## Caenorhabditis elegans CELE_T24A6.20 YitH/HolE acetyltransferase (GNAT) domain-containing protein [Q965J1]

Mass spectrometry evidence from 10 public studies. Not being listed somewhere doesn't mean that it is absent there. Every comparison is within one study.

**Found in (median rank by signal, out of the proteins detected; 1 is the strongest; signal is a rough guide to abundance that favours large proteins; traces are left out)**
whole animal  rank 2000 of 4700 (4 studies, 1400 to 3200)
young adult  rank 2300 of 5400 (1 study)
whole organism  rank 2500 of 4500 (2 studies, 2400 to 2600)
whole body  rank 3200 of 5100 (2 studies, 3100 to 3200)

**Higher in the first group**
day 15 vs day 1 of adulthood, wild type, in whole adult C. elegans worms: 1.9x (n=4)

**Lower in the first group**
daf-2(e1370) vs wild type, both at day 15 of adulthood, in whole adult C. elegans worms: quantified only in WT day 15 (n=4)
adult day 12 vs adult day 2, both control RNAi, in whole adult Caenorhabditis elegans worms fed E. coli HT115: 1.8x (n=5)